# Macaca mulatta CD109 (CD109 molecule) [F7E0W5]

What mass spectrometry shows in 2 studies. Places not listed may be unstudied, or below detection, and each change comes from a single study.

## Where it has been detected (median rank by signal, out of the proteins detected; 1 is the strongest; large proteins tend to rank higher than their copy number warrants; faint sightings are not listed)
  cerebrospinal fluid  #440 of 750 (1 study)

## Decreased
  gestation day 110 vs day 85 [albumin-depleted amniotic fluid from pregnant rhesus macaques]: 1.5× (n=7)
  gestation day 135 vs day 85 [albumin-depleted amniotic fluid from pregnant rhesus macaques]: 1.5× (n=7)